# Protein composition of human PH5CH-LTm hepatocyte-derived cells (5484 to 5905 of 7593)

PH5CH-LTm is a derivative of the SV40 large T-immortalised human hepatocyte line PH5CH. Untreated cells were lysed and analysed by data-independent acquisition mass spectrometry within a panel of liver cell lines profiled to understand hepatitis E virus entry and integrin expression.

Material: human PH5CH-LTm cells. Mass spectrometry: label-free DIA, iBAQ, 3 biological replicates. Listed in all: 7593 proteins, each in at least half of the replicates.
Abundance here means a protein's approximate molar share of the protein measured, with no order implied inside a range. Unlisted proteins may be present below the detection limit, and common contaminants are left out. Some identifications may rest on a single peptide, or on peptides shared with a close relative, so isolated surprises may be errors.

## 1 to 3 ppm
* ABCB8
* ABCC4
* ACAD8
* ACBD7
* ACSM2B
* ACTR8
* AEBP2
* AFAP1L1
* AGA
* AGGF1
* AGRN
* ALG11
* ALKBH1
* ALKBH6
* ALKBH7
* AMOTL1
* ANKRD13A
* ANKS1A
* ANPEP
* AP4M1
* AP5Z1
* APEX2
* APLP2
* APOBEC3F
* APTX
* ARAP3
* ARFGEF2
* ARHGAP10
* ARHGEF16
* ARHGEF40
* ARIH2
* ARLN
* ASB9
* ATAD2B
* ATF7
* ATP8B1
* ATPAF2
* B4GALT4
* BBX
* BICD1
* BLOC1S4
* BMI1
* BPTF
* BRD7
* BRMS1L
* BTD
* BTN2A1
* BUD13
* C1orf122
* C6orf89
* C8orf34
* CACTIN
* CADPS2
* CAMK4
* CAMKK1
* CAMSAP1
* CARD10
* CASC3
* CASP4
* CAV2
* CCM2
* CCNL1
* CCNY
* CD46
* CD99L2
* CDC42BPA
* CDC7
* CDCA2
* CDCA7
* CDK13
* CDK16
* CEMIP
* CENPO
* CEP250
* CEP44
* CFAP36
* CHCHD5
* CHCHD7
* CHEK2
* CHIC2
* CIR1
* CLGN
* COL12A1
* COL4A1
* COQ10B
* COQ3
* COQ5
* CORO2A
* COX15
* CPNE7
* CPTP
* CRBN
* CRCP
* CRELD2
* CROT
* CTH
* CUEDC1
* CYTH1
* DCAF1
* DCAKD
* DENND4C
* DGKA
* DMAC2
* DOCK1
* DPH6
* DUSP14
* E2F4
* EAPP
* EDEM3
* EFCAB14
* EFEMP1
* EIF2AK4
* ELOVL7
* EMC9
* ENDOD1
* ENPP4
* EPB41
* EPB41L1
* EPHB4
* EPM2AIP1
* EPN3
* ERCC5
* EXD2
* EXOC6B
* EXOG
* EXT1
* EXT2
* EXTL2
* FAM111B
* FAM184A
* FAM222B
* FAM3A
* FAM76B
* FAM8A1
* FANCD2
* FARP1
* FARS2
* FBXO30
* FOCAD
* FOXJ3
* FRMD8
* FUCA1
* FUCA2
* GAN
* GDA
* GEN1
* GET1
* GFM2
* GGT7
* GK
* GLCCI1
* GNPAT
* GPATCH1
* GPBP1
* GPR107
* GPRC5C
* GRAMD1A
* GUF1
* HELZ2
* HGFAC
* HNMT
* HPDL
* HPSE
* HSPB8
* HYCC1
* IFIT1
* IFRD2
* IMPA2
* INAVA
* ING5
* INPP4A
* IRS1
* ITPR3
* JADE2
* KAT8
* KATNAL1
* KDM1B
* KDM5C
* KIAA1191
* KIFAP3
* KLHL7
* KRIT1
* L1TD1
* LAPTM4A
* LDAH
* LETMD1
* LPCAT3
* LRP1
* LYSMD1
* LYZ
* MACIR
* MAD2L1BP
* MAGED1
* MANBAL
* MAP3K7
* MAPK7
* MARK1
* MBIP
* MCOLN1
* MCRIP2
* MCRS1
* ME3
* MECR
* MED11
* MED12
* MED21
* MED22
* MED23
* MED6
* MELTF
* MEST
* METTL8
* MEX3D
* MIB1
* MITF
* MON1B
* MOSPD2
* MPC2
* MRPL33
* MTHFSD
* MTMR9
* MTNAP1
* MTSS2
* MYO10
* NAA16
* NAA38
* NBAS
* NBR1
* NCAPH2
* NCKIPSD
* NCOA2
* NCOA3
* NDST1
* NDUFA7
* NDUFAF5
* NFATC4
* NFKBIA
* NHSL3
* NIBAN1
* NKAPD1
* NOL4L
* NOL8
* NPAT
* NR2F6
* NT5C
* NUBPL
* NUDT15
* NUFIP1
* ORC3
* OS9
* OSTM1
* OTUD7B
* OXNAD1
* PAGR1
* PAIP2
* PANK3
* PAPOLG
* PARP10
* PAXIP1
* PDE4DIP
* PDK3
* PDSS2
* PEX1
* PGM2L1
* PGS1
* PHF2
* PHF3
* PHKA2
* PHKB
* PHRF1
* PI4KB
* PIAS2
* PIK3R2
* PIP4P1
* PLCD3
* PLXNA1
* PMS2P11
* POFUT2
* POGK
* POLG
* POLG2
* POLR3E
* PPP1R3D
* PRELID1
* PREPL
* PRKAB1
* PRKACB
* PRPF18
* PTP4A2
* PUS7L
* PXK
* R3HCC1
* R3HDM1
* RAB6B
* RAB6C
* RALGPS2
* RANBP6
* RANGRF
* RB1CC1
* RBL1
* RCCD1
* REC8
* RECQL4
* RFX5
* RFXAP
* RGL2
* RIC8B
* RIGI
* RILPL1
* RMC1
* RMI1
* RMND1
* RNF146
* RNF7
* RPAP2
* RPL36A
* RPS6KA1
* RPTOR
* SACS
* SASS6
* SBNO2
* SDHD
* SEC14L2
* SENP1
* SEZ6L2
* SFRP1
* SFT2D2
* SFXN4
* SH2B1
* SHKBP1
* SIN3B
* SIPA1L3
* SIRT3
* SIVA1
* SLC12A9
* SLC1A4
* SLC20A1
* SLC39A11
* SLC49A4
* SLIT1
* SMG6
* SMURF2
* SPATA20
* SPEN
* SPP2
* SRGAP1
* STIL
* STK11IP
* STK39
* STX18
* SUV39H1
* SYNC
* SYP
* TAF12
* TAF2
* TAF5L
* TASOR
* TASOR2
* TBC1D22B
* TBC1D2B
* TBC1D7
* TDP1
* TFPT
* THADA
* THBS2
* THBS4
* THTPA
* TIMELESS
* TLK2
* TLN2
* TMEM259
* TMEM38B
* TMPRSS9
* TMTC3
* TONSL
* TRABD
* TRAF6
* TRAF7
* TRIM44
* TRMT10A
* TRMT61B
* TTC19
* TTL
* TXNL4B
* UBE2F
* UNC13D
* UNC93B1
* UNK
* UPRT
* UQCC4
* URB1
* USP1
* USP16
* USP3
* USP32
* USP4
* VIPAS39
* VPS13A
* VPS39
* VPS41
* VPS50
* VRK3
* WDCP
* WDR45
* WLS
* XPO6
* ZBTB7A
* ZCCHC9
* ZDHHC13
* ZDHHC20
* ZFAND5
* ZFHX4
* ZFP64
* ZMYND11
* ZNF217
* ZNF384
* ZNF511
* ZNF609
* ZNF668
* ZNF687
* ZNFX1
* ZSCAN26